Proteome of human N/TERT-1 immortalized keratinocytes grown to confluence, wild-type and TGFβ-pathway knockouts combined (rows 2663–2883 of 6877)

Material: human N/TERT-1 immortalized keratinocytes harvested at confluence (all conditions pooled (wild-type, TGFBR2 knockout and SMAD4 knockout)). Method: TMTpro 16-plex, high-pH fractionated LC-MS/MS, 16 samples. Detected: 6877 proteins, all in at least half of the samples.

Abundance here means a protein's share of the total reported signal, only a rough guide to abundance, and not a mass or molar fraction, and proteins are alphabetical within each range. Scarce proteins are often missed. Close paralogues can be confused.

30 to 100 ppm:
{"gene": "ABCC5", "protein name": "ATP-binding cassette sub-family C member 5"}
{"gene": "ACACA", "protein name": "Acetyl-CoA carboxylase 1"}
{"gene": "ALG1", "protein name": "Chitobiosyldiphosphodolichol beta-mannosyltransferase"}
{"gene": "ANAPC7", "protein name": "Anaphase-promoting complex subunit 7"}
{"gene": "ANXA11", "protein name": "Annexin A11"}
{"gene": "APOO", "protein name": "MICOS complex subunit MIC26"}
{"gene": "ARFGAP1", "protein name": "ADP-ribosylation factor GTPase-activating protein 1"}
{"gene": "ARFIP1", "protein name": "Arfaptin-1"}
{"gene": "ARFRP1", "protein name": "ADP-ribosylation factor-related protein 1"}
{"gene": "ARHGAP21", "protein name": "Rho GTPase-activating protein 21"}
{"gene": "ARL4C", "protein name": "ADP-ribosylation factor-like protein 4C"}
{"gene": "ATAD2", "protein name": "ATPase family AAA domain-containing protein 2"}
{"gene": "ATF7", "protein name": "Cyclic AMP-dependent transcription factor ATF-7"}
{"gene": "ATP6V1G1", "protein name": "V-type proton ATPase subunit G 1"}
{"gene": "ATP9A", "protein name": "Probable phospholipid-transporting ATPase IIA"}
{"gene": "BAG2", "protein name": "BAG family molecular chaperone regulator 2"}
{"gene": "BCL7A", "protein name": "B-cell CLL/lymphoma 7 protein family member A"}
{"gene": "BET1", "protein name": "BET1 homolog"}
{"gene": "BICD2", "protein name": "Protein bicaudal D homolog 2"}
{"gene": "BRD7", "protein name": "Bromodomain-containing protein 7"}
{"gene": "C1GALT1", "protein name": "Glycoprotein-N-acetylgalactosamine 3-beta-galactosyltransferase 1"}
{"gene": "CACYBP", "protein name": "Calcyclin-binding protein"}
{"gene": "CANT1", "protein name": "Soluble calcium-activated nucleotidase 1"}
{"gene": "CCDC12", "protein name": "Coiled-coil domain-containing protein 12"}
{"gene": "CCDC124", "protein name": "Coiled-coil domain-containing protein 124"}
{"gene": "CCDC168", "protein name": "Leucine-rich repeat transmembrane protein CCDC168"}
{"gene": "CCNK", "protein name": "Cyclin-K"}
{"gene": "CDC23", "protein name": "Cell division cycle protein 23 homolog"}
{"gene": "CEBPB", "protein name": "CCAAT/enhancer-binding protein beta"}
{"gene": "CHD8", "protein name": "Chromodomain-helicase-DNA-binding protein 8"}
{"gene": "CHLSN", "protein name": "Protein cholesin"}
{"gene": "CMC2", "protein name": "COX assembly mitochondrial protein 2 homolog"}
{"gene": "COPS3", "protein name": "COP9 signalosome complex subunit 3"}
{"gene": "COQ9", "protein name": "Ubiquinone biosynthesis protein COQ9, mitochondrial"}
{"gene": "COTL1", "protein name": "Coactosin-like protein"}
{"gene": "COX20", "protein name": "Cytochrome c oxidase assembly protein COX20, mitochondrial"}
{"gene": "COX6C", "protein name": "Cytochrome c oxidase subunit 6C"}
{"gene": "CPNE3", "protein name": "Copine-3"}
{"gene": "CRELD1", "protein name": "Protein disulfide isomerase CRELD1"}
{"gene": "CTCF", "protein name": "Transcriptional repressor CTCF"}
{"gene": "CTDSPL2", "protein name": "CTD small phosphatase-like protein 2"}
{"gene": "CTSV", "protein name": "Cathepsin L2"}
{"gene": "CUL1", "protein name": "Cullin-1"}
{"gene": "CYBC1", "protein name": "Cytochrome b-245 chaperone 1"}
{"gene": "DGKA", "protein name": "Diacylglycerol kinase alpha"}
{"gene": "DHX33", "protein name": "ATP-dependent RNA helicase DHX33"}
{"gene": "DNAJB2", "protein name": "DnaJ homolog subfamily B member 2"}
{"gene": "DNAJB6", "protein name": "DnaJ homolog subfamily B member 6"}
{"gene": "DNAJC16", "protein name": "DnaJ homolog subfamily C member 16"}
{"gene": "DNM1L", "protein name": "Dynamin-1-like protein"}
{"gene": "DPAGT1", "protein name": "UDP-N-acetylglucosamine--dolichyl-phosphate N-acetylglucosaminephosphotransferase"}
{"gene": "DTYMK", "protein name": "Thymidylate kinase"}
{"gene": "DUSP14", "protein name": "Dual specificity protein phosphatase 14"}
{"gene": "DYNLL2", "protein name": "Dynein light chain 2, cytoplasmic"}
{"gene": "EDC4", "protein name": "Enhancer of mRNA-decapping protein 4"}
{"gene": "EIF4E", "protein name": "Eukaryotic translation initiation factor 4E"}
{"gene": "EXOC4", "protein name": "Exocyst complex component 4"}
{"gene": "EXOSC1", "protein name": "Exosome complex component CSL4"}
{"gene": "FAM177A1", "protein name": "Protein FAM177A1"}
{"gene": "FAM83F", "protein name": "Protein FAM83F"}
{"gene": "FCF1", "protein name": "rRNA-processing protein FCF1 homolog"}
{"gene": "FEN1", "protein name": "Flap endonuclease 1"}
{"gene": "FGD4", "protein name": "FYVE, RhoGEF and PH domain-containing protein 4"}
{"gene": "FKBP11", "protein name": "Peptidyl-prolyl cis-trans isomerase FKBP11"}
{"gene": "FNBP4", "protein name": "Formin-binding protein 4"}
{"gene": "FOSL1", "protein name": "Fos-related antigen 1"}
{"gene": "FUNDC2", "protein name": "FUN14 domain-containing protein 2"}
{"gene": "FXN", "protein name": "Frataxin, mitochondrial"}
{"gene": "GAA", "protein name": "Lysosomal alpha-glucosidase"}
{"gene": "GBF1", "protein name": "Golgi-specific brefeldin A-resistance guanine nucleotide exchange factor 1"}
{"gene": "GGT1", "protein name": "Glutathione hydrolase 1 proenzyme"}
{"gene": "GIPC1", "protein name": "PDZ domain-containing protein GIPC1"}
{"gene": "GLA", "protein name": "Alpha-galactosidase A"}
{"gene": "GNAI1", "protein name": "Guanine nucleotide-binding protein G(i) subunit alpha-1"}
{"gene": "GNL3L", "protein name": "Guanine nucleotide-binding protein-like 3-like protein"}
{"gene": "GOLM2", "protein name": "Protein GOLM2"}
{"gene": "GSPT1", "protein name": "Eukaryotic peptide chain release factor GTP-binding subunit ERF3A"}
{"gene": "GSTM3", "protein name": "Glutathione S-transferase Mu 3"}
{"gene": "GSTO1", "protein name": "Glutathione S-transferase omega-1"}
{"gene": "HARS1", "protein name": "Histidine--tRNA ligase, cytoplasmic"}
{"gene": "HMGB1", "protein name": "High mobility group protein B1"}
{"gene": "HNRNPLL", "protein name": "Heterogeneous nuclear ribonucleoprotein L-like"}
{"gene": "ICMT", "protein name": "Protein-S-isoprenylcysteine O-methyltransferase"}
{"gene": "IDI1", "protein name": "Isopentenyl-diphosphate Delta-isomerase 1"}
{"gene": "IGFBP7", "protein name": "Insulin-like growth factor-binding protein 7"}
{"gene": "INHBA", "protein name": "Inhibin beta A chain"}
{"gene": "INTS2", "protein name": "Integrator complex subunit 2"}
{"gene": "INTS7", "protein name": "Integrator complex subunit 7"}
{"gene": "INTS8", "protein name": "Integrator complex subunit 8"}
{"gene": "KCT2", "protein name": "Keratinocyte-associated transmembrane protein 2"}
{"gene": "KGD4", "protein name": "Alpha-ketoglutarate dehydrogenase component 4"}
{"gene": "LANCL1", "protein name": "Glutathione S-transferase LANCL1"}
{"gene": "LARP4B", "protein name": "La-related protein 4B"}
{"gene": "LENG8", "protein name": "Leukocyte receptor cluster member 8"}
{"gene": "LEO1", "protein name": "RNA polymerase-associated protein LEO1"}
{"gene": "LLGL1", "protein name": "Lethal(2) giant larvae protein homolog 1"}
{"gene": "LOXL2", "protein name": "Lysyl oxidase homolog 2"}
{"gene": "LRBA", "protein name": "Lipopolysaccharide-responsive and beige-like anchor protein"}
{"gene": "LRRC1", "protein name": "Leucine-rich repeat-containing protein 1"}
{"gene": "LRRC8D", "protein name": "Volume-regulated anion channel subunit LRRC8D"}
{"gene": "LRRC8E", "protein name": "Volume-regulated anion channel subunit LRRC8E"}
{"gene": "LRRFIP2", "protein name": "Leucine-rich repeat flightless-interacting protein 2"}
{"gene": "LSM8", "protein name": "U6 snRNA-associated Sm-like protein LSm8"}
{"gene": "MAP7D1", "protein name": "MAP7 domain-containing protein 1"}
{"gene": "MBD1", "protein name": "Methyl-CpG-binding domain protein 1"}
{"gene": "MBD3", "protein name": "Methyl-CpG-binding domain protein 3"}
{"gene": "MCUB", "protein name": "Calcium uniporter regulatory subunit MCUb, mitochondrial"}
{"gene": "MCUR1", "protein name": "Mitochondrial calcium uniporter regulator 1"}
{"gene": "MEAF6", "protein name": "Chromatin modification-related protein MEAF6"}
{"gene": "METTL8", "protein name": "tRNA N(3)-cytidine methyltransferase METTL8, mitochondrial"}
{"gene": "MOB4", "protein name": "MOB-like protein phocein"}
{"gene": "MRM3", "protein name": "rRNA methyltransferase 3, mitochondrial"}
{"gene": "MRPL10", "protein name": "Large ribosomal subunit protein uL10m"}
{"gene": "MRPL51", "protein name": "Large ribosomal subunit protein mL51"}
{"gene": "MRPL54", "protein name": "Large ribosomal subunit protein mL54"}
{"gene": "MRPL57", "protein name": "Large ribosomal subunit protein mL63"}
{"gene": "MRPS33", "protein name": "Small ribosomal subunit protein mS33"}
{"gene": "NAA50", "protein name": "N-alpha-acetyltransferase 50"}
{"gene": "NAGLU", "protein name": "Alpha-N-acetylglucosaminidase"}
{"gene": "NAMPT", "protein name": "Nicotinamide phosphoribosyltransferase"}
{"gene": "NCS1", "protein name": "Neuronal calcium sensor 1"}
{"gene": "NDUFA11", "protein name": "NADH dehydrogenase [ubiquinone] 1 alpha subcomplex subunit 11"}
{"gene": "NDUFB4", "protein name": "NADH dehydrogenase [ubiquinone] 1 beta subcomplex subunit 4"}
{"gene": "NDUFB8", "protein name": "NADH dehydrogenase [ubiquinone] 1 beta subcomplex subunit 8, mitochondrial"}
{"gene": "NKTR", "protein name": "NK-tumor recognition protein"}
{"gene": "NME1", "protein name": "Nucleoside diphosphate kinase A"}
{"gene": "NMI", "protein name": "N-myc-interactor"}
{"gene": "NOP9", "protein name": "Nucleolar protein 9"}
{"gene": "NOTCH2", "protein name": "Neurogenic locus notch homolog protein 2"}
{"gene": "NSFL1C", "protein name": "NSFL1 cofactor p47"}
{"gene": "NSMCE4A", "protein name": "Non-structural maintenance of chromosomes element 4 homolog A"}
{"gene": "NSRP1", "protein name": "Nuclear speckle splicing regulatory protein 1"}
{"gene": "NSUN5", "protein name": "28S rRNA (cytosine-C(5))-methyltransferase"}
{"gene": "OSBPL9", "protein name": "Oxysterol-binding protein-related protein 9"}
{"gene": "PARVA", "protein name": "Alpha-parvin"}
{"gene": "PATJ", "protein name": "InaD-like protein"}
{"gene": "PDZD11", "protein name": "PDZ domain-containing protein 11"}
{"gene": "PIGG", "protein name": "GPI ethanolamine phosphate transferase 2, catalytic subunit"}
{"gene": "POF1B", "protein name": "Protein POF1B"}
{"gene": "POLR1C", "protein name": "DNA-directed RNA polymerases I and III subunit RPAC1"}
{"gene": "POLR2C", "protein name": "DNA-directed RNA polymerase II subunit RPB3"}
{"gene": "POLR2L", "protein name": "DNA-directed RNA polymerases I, II, and III subunit RPABC5"}
{"gene": "POLR3B", "protein name": "DNA-directed RNA polymerase III subunit RPC2"}
{"gene": "PPFIA1", "protein name": "Liprin-alpha-1"}
{"gene": "PPIL2", "protein name": "RING-type E3 ubiquitin-protein ligase PPIL2"}
{"gene": "PRMT5", "protein name": "Protein arginine N-methyltransferase 5"}
{"gene": "PRRC1", "protein name": "Protein PRRC1"}
{"gene": "PSME2", "protein name": "Proteasome activator complex subunit 2"}
{"gene": "PTCD1", "protein name": "Pentatricopeptide repeat-containing protein 1, mitochondrial"}
{"gene": "PTGES", "protein name": "Prostaglandin E synthase"}
{"gene": "PTPRA", "protein name": "Receptor-type tyrosine-protein phosphatase alpha"}
{"gene": "PWP1", "protein name": "Periodic tryptophan protein 1 homolog"}
{"gene": "RAB27B", "protein name": "Ras-related protein Rab-27B"}
{"gene": "RAB31", "protein name": "Ras-related protein Rab-31"}
{"gene": "RBFOX2", "protein name": "RNA binding protein fox-1 homolog 2"}
{"gene": "RBM15B", "protein name": "Putative RNA-binding protein 15B"}
{"gene": "RBMS1", "protein name": "RNA-binding motif, single-stranded-interacting protein 1"}
{"gene": "RBMXL1", "protein name": "RNA binding motif protein, X-linked-like-1"}
{"gene": "RCC2", "protein name": "Protein RCC2"}
{"gene": "REPS1", "protein name": "RalBP1-associated Eps domain-containing protein 1"}
{"gene": "RMND1", "protein name": "Required for meiotic nuclear division protein 1 homolog"}
{"gene": "RPL26L1", "protein name": "Ribosomal protein uL24-like"}
{"gene": "RPS6KA1", "protein name": "Ribosomal protein S6 kinase alpha-1"}
{"gene": "RPUSD3", "protein name": "Mitochondrial mRNA pseudouridine synthase RPUSD3"}
{"gene": "RRP36", "protein name": "Ribosomal RNA processing protein 36 homolog"}
{"gene": "RTN4IP1", "protein name": "NAD(P)H oxidoreductase RTN4IP1, mitochondrial"}
{"gene": "RUFY1", "protein name": "RUN and FYVE domain-containing protein 1"}
{"gene": "S100A13", "protein name": "Protein S100-A13"}
{"gene": "SBDS", "protein name": "Ribosome maturation protein SBDS"}
{"gene": "SBF1", "protein name": "Myotubularin-related protein 5"}
{"gene": "SCO2", "protein name": "Protein SCO2 homolog, mitochondrial"}
{"gene": "SDF2", "protein name": "Stromal cell-derived factor 2"}
{"gene": "SEC24B", "protein name": "Protein transport protein Sec24B"}
{"gene": "SEMA3C", "protein name": "Semaphorin-3C"}
{"gene": "SH3GLB1", "protein name": "Endophilin-B1"}
{"gene": "SH3TC1", "protein name": "SH3 domain and tetratricopeptide repeat-containing protein 1"}
{"gene": "SLC20A1", "protein name": "Sodium-dependent phosphate transporter 1"}
{"gene": "SLC25A46", "protein name": "Mitochondrial outer membrane protein SLC25A46"}
{"gene": "SLC35A4", "protein name": "SLC35A4 upstream open reading frame protein"}
{"gene": "SLC38A5", "protein name": "Sodium-coupled neutral amino acid transporter 5"}
{"gene": "SLC39A6", "protein name": "Zinc transporter ZIP6"}
{"gene": "SLC39A7", "protein name": "Zinc transporter SLC39A7"}
{"gene": "SLC44A1", "protein name": "Choline transporter-like protein 1"}
{"gene": "SMC4", "protein name": "Structural maintenance of chromosomes protein 4"}
{"gene": "SMIM12", "protein name": "Small integral membrane protein 12"}
{"gene": "SNX33", "protein name": "Sorting nexin-33"}
{"gene": "SPATA20", "protein name": "Spermatogenesis-associated protein 20"}
{"gene": "SPG21", "protein name": "Maspardin"}
{"gene": "SREK1", "protein name": "Splicing regulatory glutamine/lysine-rich protein 1"}
{"gene": "STAM", "protein name": "Signal transducing adapter molecule 1"}
{"gene": "SUGP1", "protein name": "SURP and G-patch domain-containing protein 1"}
{"gene": "SYNPO", "protein name": "Synaptopodin"}
{"gene": "TAF2", "protein name": "Transcription initiation factor TFIID subunit 2"}
{"gene": "THOC3", "protein name": "THO complex subunit 3"}
{"gene": "TIMM17B", "protein name": "Mitochondrial import inner membrane translocase subunit Tim17-B"}
{"gene": "TINAGL1", "protein name": "Tubulointerstitial nephritis antigen-like"}
{"gene": "TMCC1", "protein name": "Transmembrane and coiled-coil domains protein 1"}
{"gene": "TMEM11", "protein name": "Transmembrane protein 11, mitochondrial"}
{"gene": "TMEM41B", "protein name": "Transmembrane protein 41B"}
{"gene": "TRIAP1", "protein name": "TP53-regulated inhibitor of apoptosis 1"}
{"gene": "TRIM33", "protein name": "E3 ubiquitin-protein ligase TRIM33"}
{"gene": "TST", "protein name": "Thiosulfate sulfurtransferase"}
{"gene": "TXNIP", "protein name": "Thioredoxin-interacting protein"}
{"gene": "UBE2G2", "protein name": "Ubiquitin-conjugating enzyme E2 G2"}
{"gene": "UBE2I", "protein name": "SUMO-conjugating enzyme UBC9"}
{"gene": "UBR4", "protein name": "E3 ubiquitin-protein ligase UBR4"}
{"gene": "VARS2", "protein name": "Valine--tRNA ligase, mitochondrial"}
{"gene": "VASN", "protein name": "Vasorin"}
{"gene": "VEZT", "protein name": "Vezatin"}
{"gene": "VPS26B", "protein name": "Vacuolar protein sorting-associated protein 26B"}
{"gene": "VRK2", "protein name": "Serine/threonine-protein kinase VRK2"}
{"gene": "WDR48", "protein name": "WD repeat-containing protein 48"}
{"gene": "YEATS4", "protein name": "YEATS domain-containing protein 4"}
{"gene": "YIF1A", "protein name": "Protein YIF1A"}
{"gene": "ZDHHC13", "protein name": "Palmitoyltransferase ZDHHC13"}
{"gene": "ZFPL1", "protein name": "Zinc finger protein-like 1"}
{"gene": "ZMAT2", "protein name": "Zinc finger matrin-type protein 2"}
{"gene": "ZMYND11", "protein name": "Zinc finger MYND domain-containing protein 11"}
{"gene": "ZNF346", "protein name": "Zinc finger protein 346"}
{"gene": "ZNF687", "protein name": "Zinc finger protein 687"}
{"gene": "ZRANB2", "protein name": "Zinc finger Ran-binding domain-containing protein 2"}